== Metformin versus PBS in bone marrow cells of diabetic MKR mice, positive-ion LC-MS ==

Male MKR mice on an FVB background, 12 weeks old, received daily intraperitoneal metformin at 200 mg/kg or PBS for 14 days before their bone marrow was flushed and profiled by untargeted LC-MS. MKR mice express a kinase-dead IGF-1 receptor in skeletal muscle and develop insulin resistance and diabetes. Metformin is a first-line antidiabetic biguanide that acts partly through mitochondrial complex I inhibition and AMPK activation.

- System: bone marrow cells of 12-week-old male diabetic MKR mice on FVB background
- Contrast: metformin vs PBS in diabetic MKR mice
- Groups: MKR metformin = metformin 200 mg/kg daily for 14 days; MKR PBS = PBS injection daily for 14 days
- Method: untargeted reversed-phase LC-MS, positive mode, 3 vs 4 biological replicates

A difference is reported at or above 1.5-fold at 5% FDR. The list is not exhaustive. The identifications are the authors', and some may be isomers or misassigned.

Of 214 compounds tested, 1 was higher and none lower in “MKR metformin” than in “MKR PBS”.

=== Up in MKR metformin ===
- Metformin | 26×, 3/3 agree

Metformin itself rises strongly, showing that the drug reaches marrow cells of diabetic mice.